**Probable N-acetyltransferase 14 (NAT14), Homo sapiens (entries 1 to 159 of 319)**

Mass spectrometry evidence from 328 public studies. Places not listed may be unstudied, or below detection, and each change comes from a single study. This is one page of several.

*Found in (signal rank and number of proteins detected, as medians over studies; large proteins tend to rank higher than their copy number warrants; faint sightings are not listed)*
• iPSC-derived dopaminergic neurons: #340 of 8800 (1 study)
• iPSC-derived endothelial cells: #860 of 6700 (1 study)
• diffuse intrinsic pontine glioma cells: #660 of 3300 (1 study)
• skin tumor: #1500 of 6500 (1 study)
• proximal tubular epithelial cells: #1600 of 6400 (1 study)
• telencephalic organoids: #1500 of 5900 (1 study)
• jejunal enteroids: #1800 of 6700 (1 study)
• differentiated neural progenitor cells: #1700 of 5900 (1 study)
• 2-cell embryo: #1700 of 6100 (1 study)
• medulloblastoma: #2000 of 8200 (1 study)
• glioblastoma primary cells: #1200 of 3200 (1 study)
• medulloblastoma tumor: #2000 of 8300 (1 study)
• DKFZ-BT40 cells: #1900 of 5600 (1 study)
• iPSC-derived midbrain dopaminergic neurons: #2100 of 6800 (2 studies, 1400 to 2800)
• BE(2)-C cells: #1900 of 5400 (2 studies, 1200 to 2700)
• neural progenitor cells: #2300 of 7300 (3 studies, 2100 to 3000)
• iPSC-derived neurons: #2200 of 6900 (5 studies, 1500 to 3000)
• kidney organoids: #1700 of 4200 (1 study)
• DKFZ-BT66 cells: #2100 of 5700 (1 study)
• Hs 578T cells: #2100 of 5800 (1 study)
• LGG275 astrocytoma cells: #2100 of 5300 (1 study)
• double-positive cells: #2200 of 5800 (1 study)
• iPSC-derived cortical neurons: #2200 of 5500 (2 studies, 2200 to 2300)
• iPSC-derived astrocytes: #2500 of 6800 (4 studies, 1300 to 2900)
• anterior lens capsule: #2200 of 5500 (1 study)
• VL-17A cells: #2400 of 6100 (1 study)
• hepatic stellate cells: #2500 of 6400 (1 study)
• Huh7 cells (Homo sapiens with MERS coronavirus): #2600 of 6900 (1 study)
• iPSC-derived cardiomyocytes: #2500 of 6500 (3 studies, 2000 to 3000)
• neurons: #2400 of 5800 (1 study)
• blood outgrowth endothelial cells: #2800 of 8300 (1 study)
• SH-SY5Y cells: #2700 of 7500 (12 studies, middle half 2200 to 3400)
• germinal vesicle oocytes: #2500 of 6000 (1 study)
• SK-MEL-147 cells: #2800 of 8000 (1 study)
• cytotrophoblast progenitor cells: #1700 of 2900 (1 study)
• ARPE-19 cells: #2900 of 8300 (1 study)
• differentiated neurons: #1900 of 3200 (1 study)
• brainstem organoids: #1800 of 3000 (1 study)
• blastocyst: #2500 of 5800 (1 study)
• fibroblasts: #2600 of 6100 (2 studies, 2400 to 2900)
• iPSC-derived cardioids: #2300 of 4600 (1 study)
• astrocytes: #2300 of 4800 (2 studies, 1900 to 2800)
• lentoid bodies: #3200 of 8700 (1 study)
• induced pluripotent stem cells: #3100 of 7800 (7 studies, 1400 to 4700)
• MEG-01 cells: #3000 of 7300 (2 studies, 2300 to 3700)
• skin fibroblasts: #2600 of 5700 (3 studies, 2400 to 3000)
• iPSC-derived macrophages: #3300 of 9100 (1 study)
• coronary artery endothelial cells: #2500 of 4800 (1 study)
• lung adenocarcinoma cells: #3000 of 7100 (2 studies, 2500 to 3500)
• small airway: #1800 of 2600 (1 study)
• A673 cells: #2900 of 6300 (1 study)
• RD cells: #3200 of 7700 (2 studies, 3100 to 3200)
• liver endothelial cells: #3400 of 8400 (1 study)
• NCI-H2030 cells: #2900 of 6200 (1 study)
• HUVEC: #3400 of 8500 (3 studies, 1700 to 4200)
• Huh7 cells: #3200 of 7600 (7 studies, 2900 to 6100)
• lung endothelial cells: #3400 of 8500 (1 study)
• A549 cells: #3200 of 7400 (12 studies, middle half 2400 to 4000)
• neuroepithelial stem cells: #2100 of 3200 (1 study)
• aortic endothelial cells: #3500 of 8600 (1 study)
• kidney endothelial cells: #3500 of 8500 (1 study)
• KURAMOCHI cells: #2700 of 5100 (1 study)
• mesenchymal stem cells: #3100 of 6800 (1 study)
• brain endothelial cells: #3500 of 8500 (1 study)
• cerebral organoids: #3200 of 7200 (4 studies, 2000 to 4400)
• iPSC-derived cardiac cells: #3200 of 6800 (1 study)
• brain organoids (Homo sapiens with Oropouche virus): #2800 of 5200 (1 study)
• H460 cells: #3100 of 6500 (1 study)
• HEK293 cells: #3300 of 7200 (19 studies, middle half 2800 to 3700)
• cortical organoids: #2700 of 4900 (2 studies, 2100 to 3300)
• H1299 cells: #3400 of 7500 (2 studies, 2900 to 3800)
• endothelial colony forming cells: #3500 of 8300 (1 study)
• Merkel cell carcinoma xenograft tumor (Homo sapiens with Mus musculus): #4100 of 11000 (1 study)
• NCI-H660 cells: #3800 of 9500 (1 study)
• NBL-S cells: #2500 of 3900 (1 study)
• Calu-3 cells: #3400 of 7400 (2 studies, 3000 to 3900)
• LNCaP cells: #3200 of 6400 (2 studies, 3100 to 3300)
• cardiac endothelial cells: #3700 of 8400 (1 study)
• AGS cells: #2900 of 5300 (3 studies, 2500 to 4400)
• QBI-293 cells: #3400 of 7000 (1 study)
• retinal pigment epithelium: #3400 of 7100 (1 study)
• HepG2 cells: #3700 of 8200 (9 studies, middle half 3200 to 4400)
• CaOV3 cells: #2900 of 5000 (1 study)
• stem cell-derived islets: #2800 of 4700 (1 study)
• cultured adipocytes: #3200 of 6000 (1 study)
• giant cell tumor of bone cells: #3500 of 7000 (1 study)
• bone marrow mesenchymal stem cells: #3100 of 5500 (2 studies, 2600 to 3600)
• PeTa cells: #2500 of 3700 (1 study)
• dermal fibroblasts: #3300 of 6400 (3 studies, 2400 to 5400)
• ovarian tumor: #3900 of 8900 (1 study)
• pancreatic islets: #3500 of 6900 (1 study)
• WaGa cells (Homo sapiens with Merkel cell polyomavirus): #2700 of 4200 (1 study)
• hTERT RPE-1 cells: #3700 of 7800 (2 studies, 3100 to 4200)
• Calu-3 cells (Homo sapiens with Severe acute respiratory syndrome coronavirus 2): #3600 of 7500 (2 studies, 3100 to 4200)
• nasal epithelium ALI culture (Homo sapiens with Severe acute respiratory syndrome coronavirus 2): #2800 of 4300 (1 study)
• EA.hy926 cells: #3800 of 7900 (2 studies, 2500 to 5100)
• HT-29 cells: #4100 of 9400 (2 studies, 3800 to 4400)
• astrocytes (Homo sapiens with Severe acute respiratory syndrome coronavirus 2): #3200 of 5600 (1 study)
• induced neurons: #4000 of 8700 (2 studies, 3000 to 5100)
• SK-MEL-2 cells: #3500 of 6600 (1 study)
• DAOY cells: #3600 of 7000 (1 study)
• pluripotent stem cells: #3300 of 5600 (1 study)
• cholangiocytes: #3800 of 7500 (1 study)
• HEK293T cells: #3500 of 6400 (11 studies, middle half 3100 to 4200)
• embryonic stem cells: #3700 of 7200 (5 studies, 2000 to 6600)
• MCF10A cells: #3700 of 7200 (3 studies, 3100 to 3800)
• SaOS-2 cells: #3700 of 7000 (1 study)
• SK-N-BE(2)-C cells: #3000 of 4700 (1 study)
• PC-3 cells: #3800 of 7600 (3 studies, 3200 to 5000)
• astrocytes (Homo sapiens with Human immunodeficiency virus 1 with Severe acute respiratory syndrome coronavirus 2): #3300 of 5600 (1 study)
• BLM cells: #3900 of 7700 (1 study)
• DLD-1 cells: #4300 of 9300 (2 studies, 3800 to 4800)
• K562 cells: #3800 of 7300 (7 studies, 2600 to 5000)
• temporal cortex: #3300 of 5300 (1 study)
• MV4-11 cells: #4000 of 8100 (2 studies, 3500 to 4500)
• TT cells: #4000 of 8100 (1 study)
• melanoma cells: #3900 of 7400 (1 study)
• U2OS cells: #4100 of 7800 (6 studies, 2900 to 5500)
• HCT116 cells: #4100 of 8100 (8 studies, middle half 3800 to 5100)
• Panc-1 cells: #3900 of 7200 (4 studies, 2400 to 5100)
• SW480 cells: #4000 of 7500 (2 studies, 3300 to 4700)
• osteoblasts: #3900 of 7100 (1 study)
• A431 cells: #3100 of 4400 (1 study)
• CD4+ T cells: #4100 of 7700 (1 study)
• PSN1 cells: #4400 of 8900 (1 study)
• LPS141 cells: #3800 of 6600 (1 study)
• skin: #3200 of 4700 (1 study)
• NCI-H292 cells: #3600 of 6000 (1 study)
• MDA-MB-231 cells: #4500 of 9300 (5 studies, 2200 to 5600)
• MRC-5 cells (Homo sapiens with Simian adenovirus Y25 with Severe acute respiratory syndrome coronavirus 2): #3600 of 5900 (1 study)
• pericytes: #3800 of 6500 (1 study)
• MRC-5 cells: #3600 of 5900 (1 study)
• COR-L24 cells: #4400 of 8500 (1 study)
• glioblastoma cells: #4000 of 7200 (3 studies, 1600 to 6500)
• HT-1080 cells: #3900 of 6600 (2 studies, 2500 to 5300)
• prostate cancer cells: #4700 of 9600 (1 study)
• peripheral blood leukemia cells: #3600 of 5600 (1 study)
• craniopharyngioma: #3500 of 5300 (1 study)
• gingival fibroblasts (Homo sapiens with Human alphaherpesvirus 1): #3500 of 5200 (1 study)
• cultured cancer cells: #4500 of 8300 (1 study)
• kidney cortex: #3800 of 6200 (1 study)
• H4 cells: #3500 of 5100 (1 study)
• A-498 cells: #4200 of 7400 (1 study)
• IMR-90 cells: #4200 of 7500 (1 study)
• MIA PaCa-2 cells: #4300 of 7700 (2 studies, 3400 to 5200)
• breast tumor: #4000 of 6700 (1 study)
• HMy2.C1R cells: #4300 of 7700 (1 study)
• iPSC-derived neural cells: #4500 of 8300 (1 study)
• JJN-3 cells: #4600 of 8400 (1 study)
• iPSC-derived midbrain progenitor cells: #4000 of 6700 (1 study)
• valve interstitial cells: #4300 of 7600 (1 study)
• Jurkat cells: #4200 of 7000 (6 studies, 3500 to 4600)
• SK-N-BE(2) cells: #3900 of 6000 (1 study)
• prefrontal cortex: #4700 of 8500 (1 study)
• CA1 region of hippocampus: #3700 of 5300 (1 study)
• liver sinusoidal endothelial cells: #4200 of 6800 (1 study)
• HAP1 cells: #4300 of 7100 (5 studies, 2600 to 5500)
• U-87 MG cells: #4400 of 7400 (1 study)
• N/TERT-1 keratinocytes: #4200 of 6900 (1 study)